**GOS11, Golgi SNAP receptor complex member 1-1 in Arabidopsis thaliana**

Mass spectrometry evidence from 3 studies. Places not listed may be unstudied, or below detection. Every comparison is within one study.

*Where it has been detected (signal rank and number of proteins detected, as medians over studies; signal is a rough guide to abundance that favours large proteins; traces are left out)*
- whole plant — #4400 of 10000 (1 study)
- seed — #5400 of 7800 (1 study)

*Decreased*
- seeds of Arabidopsis thaliana accession Cvi-0 | imbibed (48 h) vs after-ripened seeds, monosomal fraction | 2.6x (n=3)